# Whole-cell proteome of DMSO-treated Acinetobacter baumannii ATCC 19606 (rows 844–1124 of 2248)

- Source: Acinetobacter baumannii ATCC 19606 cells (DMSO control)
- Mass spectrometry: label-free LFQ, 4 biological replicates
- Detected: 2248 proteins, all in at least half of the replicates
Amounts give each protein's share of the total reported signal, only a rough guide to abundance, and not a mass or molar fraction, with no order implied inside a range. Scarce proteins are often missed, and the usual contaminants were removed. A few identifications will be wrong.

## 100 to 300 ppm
gene	protein_name
agcS	Amino acid carrier protein
aroE	Shikimate dehydrogenase (NADP(+))
aroK	Shikimate kinase
betA	Oxygen-dependent choline dehydrogenase
bfr	Bacterioferritin
bioA	Adenosylmethionine-8-amino-7-oxononanoate aminotransferase
cbl	Cys regulon transcriptional regulator Cbl
cydB	Cytochrome d ubiquinol oxidase, subunit II
cysE	Serine O-acetyltransferase
dkgB	AKR5D
dld	Quinone-dependent D-lactate dehydrogenase
dnaB	Replicative DNA helicase
dnaX	DNA polymerase III subunit gamma/tau
dut	Deoxyuridine 5-triphosphate nucleotidohydrolase
erpA	Iron-sulfur cluster insertion protein ErpA
fadH	2,4-dienoyl-CoA reductase (NADPH)
fdx	Ferredoxin, 2Fe-2S type, ISC system
feoB	Ferrous iron transport protein B
folC	Bifunctional protein FolC
ftsI	Peptidoglycan D,D-transpeptidase FtsI
gdhA	Glutamate dehydrogenase
ggt	Gamma-glutamyltransferase
glnD	Bifunctional uridylyltransferase/uridylyl-removing enzyme
glnQ	Glutamine ABC transporter, ATP-binding protein GlnQ
gloB	Hydroxyacylglutathione hydrolase
gpsA	Glycerol-3-phosphate dehydrogenase
gspE	Type II secretion system protein E
hcaR	Hca operon transcriptional activator
hisB	Imidazoleglycerol-phosphate dehydratase
hisE	Histidine biosynthesis bifunctional protein HisIE
hisH	Imidazole glycerol phosphate synthase subunit HisH
HMPREF0010_00042	Putative transcriptional regulatory protein QseB
HMPREF0010_00049	Uncharacterized protein
HMPREF0010_00072	Putative phosphohistidine phosphatase SixA
HMPREF0010_00113	Fimbrial usher protein
HMPREF0010_00142	Aspartate racemase
HMPREF0010_00144	L-sorbosone dehydrogenase
HMPREF0010_00152	Methionine import ATP-binding protein MetN
HMPREF0010_00176	RDD family protein
HMPREF0010_00223	Addiction module antitoxin, RelB/DinJ family
HMPREF0010_00262	TonB-dependent siderophore receptor
HMPREF0010_00298	Low molecular weight phosphotyrosine protein phosphatase
HMPREF0010_00337	Uncharacterized protein
HMPREF0010_00492	Uncharacterized protein
HMPREF0010_00500	DJ-1/PfpI family protein
HMPREF0010_00518	Uncharacterized protein
HMPREF0010_00561	ATPase family associated with various cellular activities (AAA)
HMPREF0010_00599	Fimbrial usher protein
HMPREF0010_00603	Phage capsid protein
HMPREF0010_00744	Poly(Hydroxyalkanoate) granule-associated protein
HMPREF0010_00810	Phosphotransferase enzyme family
HMPREF0010_00818	Cupin family protein
HMPREF0010_00869	SIR2_2 domain-containing protein
HMPREF0010_00873	site-specific DNA-methyltransferase (adenine-specific)
HMPREF0010_00903	Tautomerase enzyme
HMPREF0010_00965	Glutathione S-transferase, N-terminal domain protein
HMPREF0010_00980	Acetyltransferase, GNAT family
HMPREF0010_01072	Uncharacterized protein
HMPREF0010_01116	OmpA family protein
HMPREF0010_01153	Transporter, branched chain amino acid:cation symporter (LIVCS) family protein
HMPREF0010_01178	O-methyltransferase
HMPREF0010_01220	Acyl-CoA dehydrogenase, C-terminal domain protein
HMPREF0010_01240	Uncharacterized protein
HMPREF0010_01241	Uncharacterized protein
HMPREF0010_01323	Putative phosphomethylpyrimidine kinase
HMPREF0010_01381	Phosphoglucomutase/phosphomannomutase, alpha/beta/alpha domain II
HMPREF0010_01393	Exonuclease SbcCD, C subunit
HMPREF0010_01586	Uncharacterized protein
HMPREF0010_01638	DUF432 domain-containing protein
HMPREF0010_01661	Glutathione S-transferase, N-terminal domain protein
HMPREF0010_01814	Asparaginase domain-containing protein
HMPREF0010_01821	Lipoprotein
HMPREF0010_01850	ABC1 family protein
HMPREF0010_01889	ABC1 family protein
HMPREF0010_01928	Beta-hydroxylase, aspartyl/asparaginyl family
HMPREF0010_01987	Thiol:disulfide interchange protein
HMPREF0010_02000	Uncharacterized protein
HMPREF0010_02049	Uncharacterized protein
HMPREF0010_02050	Uncharacterized protein
HMPREF0010_02124	Lipoprotein releasing system, transmembrane protein, LolC/E family
HMPREF0010_02134	Rhombotarget A
HMPREF0010_02157	Enoyl-CoA hydratase/isomerase family protein
HMPREF0010_02193	Putative chaperone protein HscC
HMPREF0010_02210	Oxidoreductase, 2-nitropropane dioxygenase family protein
HMPREF0010_02212	TPR_REGION domain-containing protein
HMPREF0010_02232	Phenazine biosynthesis protein, PhzF family
HMPREF0010_02337	Dinuclear metal center protein, YbgI family
HMPREF0010_02488	Oxidoreductase, short chain dehydrogenase/reductase family protein
HMPREF0010_02489	O-acetylhomoserine aminocarboxypropyltransferase
HMPREF0010_02494	TolC family protein
HMPREF0010_02498	Uncharacterized protein
HMPREF0010_02511	DUF7709 domain-containing protein
HMPREF0010_02521	Uncharacterized protein
HMPREF0010_02527	TPM_phosphatase domain-containing protein
HMPREF0010_02566	CobQ/CobB/MinD/ParA nucleotide binding domain protein
HMPREF0010_02571	Uncharacterized protein
HMPREF0010_02582	Uncharacterized protein
HMPREF0010_02656	TPR repeat region
HMPREF0010_02667	Nitroreductase family protein
HMPREF0010_02744	META domain-containing protein
HMPREF0010_02746	Corrinoid adenosyltransferase
HMPREF0010_02824	Nitroreductase family protein
HMPREF0010_02889	DUF3298 domain-containing protein
HMPREF0010_02894	Flavodoxin-like domain-containing protein
HMPREF0010_02899	DUF493 domain-containing protein
HMPREF0010_02919	Putative neutral zinc metallopeptidase
HMPREF0010_02943	Uncharacterized protein
HMPREF0010_03000	Type I restriction modification DNA specificity domain protein
HMPREF0010_03014	Putative bacterial lipoprotein (DUF799)
HMPREF0010_03148	OsmC-like protein
HMPREF0010_03171	TonB-dependent copper receptor
HMPREF0010_03200	Sporulation and cell division repeat protein
HMPREF0010_03213	CobQ/CobB/MinD/ParA nucleotide binding domain protein
HMPREF0010_03215	BolA-like protein
HMPREF0010_03251	Rhs element Vgr protein
HMPREF0010_03408	Glucose/Sorbosone dehydrogenase
HMPREF0010_03409	Recombination factor protein RarA
HMPREF0010_03446	Uncharacterized protein
HMPREF0010_03490	Transcriptional regulator, Spx/MgsR family
HMPREF0010_03509	TonB-dependent siderophore receptor
HMPREF0010_03520	Oxidoreductase, FAD/FMN-binding protein
HMPREF0010_03541	GroES-like protein
HMPREF0010_03604	Beta family protein
HMPREF0010_03653	Hydrolase, alpha/beta domain protein
HMPREF0010_03691	Cytochrome b562
HMPREF0010_03693	ABC transporter, ATP-binding protein
HMPREF0010_03711	DUF2147 domain-containing protein
HMPREF0010_03754	Sel1 repeat protein
HMPREF0010_03759	Uncharacterized protein
hrpA	ATP-dependent helicase HrpA
hscB	Co-chaperone protein HscB homolog
iscU	Iron-sulfur cluster assembly scaffold protein IscU
iscX	FeS assembly protein IscX
kdsB	3-deoxy-manno-octulosonate cytidylyltransferase
lolB	Outer-membrane lipoprotein LolB
lpxC	UDP-3-O-acyl-N-acetylglucosamine deacetylase
metW	Methionine biosynthesis protein MetW
msbA	Lipid A export ATP-binding/permease protein MsbA
msrB	Peptide methionine sulfoxide reductase MsrB
murE	UDP-N-acetylmuramoyl-L-alanyl-D-glutamate--2,6-diaminopimelate ligase
mutL	DNA mismatch repair protein MutL
nuoN	NADH-quinone oxidoreductase subunit N
orn	Oligoribonuclease
paaF	Phenylacetate-coenzyme A ligase
paaH	Phenylacetate-CoA oxygenase, PaaH subunit
paaI	Phenylacetate-CoA oxygenase, PaaI subunit
pabA	Para-aminobenzoate/anthranilate synthase glutamine amidotransferase component II
pal	Peptidoglycan-associated protein
panD	Aspartate 1-decarboxylase
pntB	NAD(P) transhydrogenase subunit beta
pqqC	Pyrroloquinoline-quinone synthase
proC	Pyrroline-5-carboxylate reductase
pth	Peptidyl-tRNA hydrolase
purE	N5-carboxyaminoimidazole ribonucleotide mutase
queA	S-adenosylmethionine:tRNA ribosyltransferase-isomerase
rbfA	Ribosome-binding factor A
rdgB	dITP/XTP pyrophosphatase
rlmB	23S rRNA (guanosine-2-O-)-methyltransferase RlmB
rlmN	Dual-specificity RNA methyltransferase RlmN
rpsT	30S ribosomal protein S20
ruvB	Holliday junction ATP-dependent DNA helicase RuvB
secF	Protein-export membrane protein SecF
secY	Protein translocase subunit SecY
smc	Chromosome partition protein Smc
sppA	Signal peptide peptidase SppA, 36K type
sstT	Serine/threonine transporter SstT
surE	5-nucleotidase SurE
thiE	Thiamine-phosphate synthase
thrH	Phosphoserine phosphatase/homoserine phosphotransferase bifunctional protein
trmB	tRNA (guanine-N(7)-)-methyltransferase
trmU	tRNA-specific 2-thiouridylase MnmA
trpD	Anthranilate phosphoribosyltransferase
tsaD	tRNA N6-adenosine threonylcarbamoyltransferase
ung	Uracil-DNA glycosylase
vasA	Type VI secretion protein, VC_A0110 family
ysxC	Probable GTP-binding protein EngB

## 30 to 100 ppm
gene_name	name
acoB	TPP-dependent acetoin dehydrogenase complex, E1 component, beta subunit
apaH	Bis(5-nucleosyl)-tetraphosphatase
azoR	FMN-dependent NADH-azoreductase
bigR	Biofilm growth-associated repressor
calB	Aldehyde dehydrogenase
coaE	Dephospho-CoA kinase
dctA	C4-dicarboxylate transport protein
dsdA	Probable D-serine dehydratase
dusC	tRNA-dihydrouridine(16) synthase
dxr	1-deoxy-D-xylulose 5-phosphate reductoisomerase
ftsQ	Cell division protein FtsQ
glpK	Glycerol kinase
HMPREF0010_00046	Uncharacterized protein
HMPREF0010_00050	Glycosyl transferase family, helical bundle domain protein
HMPREF0010_00069	Uncharacterized protein
HMPREF0010_00110	SCPU domain-containing protein
HMPREF0010_00302	Glutamate synthase domain protein
HMPREF0010_00324	Putative molybdenum cofactor biosynthesis protein C
HMPREF0010_00389	LysR substrate binding domain protein
HMPREF0010_00396	Uncharacterized protein
HMPREF0010_00411	Phospholipase A1
HMPREF0010_00459	Phosphotransferase enzyme family
HMPREF0010_00490	Putative dihydroxy-acid dehydratase
HMPREF0010_00600	Fimbrial protein
HMPREF0010_00701	DUF2797 domain-containing protein
HMPREF0010_00709	TonB-dependent siderophore receptor
HMPREF0010_00735	Cys-tRNA(Pro)/Cys-tRNA(Cys) deacylase
HMPREF0010_00809	Nucleotidyl transferase
HMPREF0010_01014	Thioesterase family protein
HMPREF0010_01113	Type VI secretion-associated protein, ImpA family
HMPREF0010_01141	Uncharacterized protein
HMPREF0010_01177	Peptidase_M15_3 domain-containing protein
HMPREF0010_01250	ATPase/histidine kinase/DNA gyrase B/HSP90 domain protein
HMPREF0010_01276	Auxiliary transport protein, membrane fusion protein (MFP) family protein
HMPREF0010_01305	Putative alpha,alpha-trehalose-phosphate synthase (UDP-forming)
HMPREF0010_01317	Putative ACR, COG1399
HMPREF0010_01440	Uncharacterized protein
HMPREF0010_01542	Polyamine export protein
HMPREF0010_01786	TonB family domain protein
HMPREF0010_01788	Transcriptional regulator, TetR family
HMPREF0010_01803	Zinc-type alcohol dehydrogenase-like protein
HMPREF0010_01808	Glycosyltransferase, group 1 family protein
HMPREF0010_01842	AMP-binding enzyme
HMPREF0010_01845	Heme chaperone HemW
HMPREF0010_01858	Metallo-beta-lactamase domain protein
HMPREF0010_01875	DnaJ domain protein
HMPREF0010_01915	UPF0301 protein HMPREF0010_01915
HMPREF0010_01994	Peptidase, S41 family
HMPREF0010_02024	Transporter associated domain protein
HMPREF0010_02031	UPF0313 protein HMPREF0010_02031
HMPREF0010_02095	Elongation factor P--(R)-beta-lysine ligase
HMPREF0010_02116	Auxiliary transport protein, membrane fusion protein (MFP) family protein
HMPREF0010_02172	Sulfate ABC transporter, sulfate-binding protein
HMPREF0010_02213	UDP-N-acetylglucosamine 2-epimerase
HMPREF0010_02215	Uncharacterized protein
HMPREF0010_02244	Transcriptional regulator, TetR family
HMPREF0010_02256	Phosphate ABC transporter, phosphate-binding protein
HMPREF0010_02267	Bacterial transferase hexapeptide repeat protein
HMPREF0010_02279	Cyclic diguanylate phosphodiesterase (EAL) domain protein
HMPREF0010_02368	ABC transporter, ATP-binding protein
HMPREF0010_02463	Endonuclease
HMPREF0010_02465	Uncharacterized protein
HMPREF0010_02484	ATPase/histidine kinase/DNA gyrase B/HSP90 domain protein
HMPREF0010_02492	Uncharacterized protein
HMPREF0010_02526	TPM_phosphatase domain-containing protein
HMPREF0010_02569	Uncharacterized protein
HMPREF0010_02583	Uncharacterized protein
HMPREF0010_02617	Putative acyl-CoA thioesterase II
HMPREF0010_02684	Uncharacterized protein
HMPREF0010_02724	LPS glycosyltransferase
HMPREF0010_02757	Sporulation and cell division repeat protein
HMPREF0010_02820	Flavodoxin
HMPREF0010_02844	Wax ester synthase/acyl-CoA:diacylglycerol acyltransferase
HMPREF0010_02862	Phospholipase, patatin family
HMPREF0010_02879	UPF0145 protein HMPREF0010_02879
HMPREF0010_02967	Oxidoreductase, FAD/FMN-binding protein
HMPREF0010_03192	ABC transporter, substrate-binding protein
HMPREF0010_03456	Secretory lipase
HMPREF0010_03460	Oxidoreductase, short chain dehydrogenase/reductase family protein
HMPREF0010_03464	Lipoprotein
hutI	Imidazolonepropionase
iscR	HTH-type transcriptional regulator IscR
lolD	Lipoprotein-releasing system ATP-binding protein LolD
mltG	Endolytic murein transglycosylase
modA	Molybdate ABC transporter, periplasmic molybdate-binding protein
murG	UDP-N-acetylglucosamine--N-acetylmuramyl-(pentapeptide) pyrophosphoryl-undecaprenol N-acetylglucosamine transferase
murI	Glutamate racemase
ohrR	Organic hydroperoxide resistance transcriptional regulator
paaG	Phenylacetate-CoA oxygenase, PaaG subunit
pdxH	Pyridoxine/pyridoxamine 5-phosphate oxidase
pfkB	Phosphofructokinase
pgaB	Poly-beta-1,6-N-acetyl-D-glucosamine N-deacetylase PgaB
pirA	Probable TonB-dependent siderophore receptor PirA
pqqD	PqqA binding protein
pstB	Phosphate import ATP-binding protein PstB
ptp	Low molecular weight protein-tyrosine-phosphatase Ptp
queE	7-carboxy-7-deazaguanine synthase
rluC	Pseudouridine synthase
rnr	Ribonuclease R
rpoH	RNA polymerase sigma factor RpoH
rutR	HTH-type transcriptional regulator RutR
serB	Phosphoserine phosphatase SerB
tolQ	Tol-Pal system protein TolQ
trmJ	tRNA (cytidine/uridine-2-O-)-methyltransferase TrmJ
uppS	Ditrans,polycis-undecaprenyl-diphosphate synthase ((2E,6E)-farnesyl-diphosphate specific)